# immunoglobulin (CD79A) binding protein 1 (IGBP1), Equus caballus [ENSECAP00000020989]

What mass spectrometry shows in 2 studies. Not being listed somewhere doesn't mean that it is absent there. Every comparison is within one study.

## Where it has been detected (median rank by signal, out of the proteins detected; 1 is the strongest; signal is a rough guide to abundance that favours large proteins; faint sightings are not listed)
• myofibroblasts: no. 1700 of 3200 (1 study)
• left ventricle: no. 2300 of 4500 (1 study)
• right ventricle: no. 2600 of 4600 (1 study)
• right atrium: no. 2700 of 4800 (1 study)
• left atrium: no. 2700 of 4500 (1 study)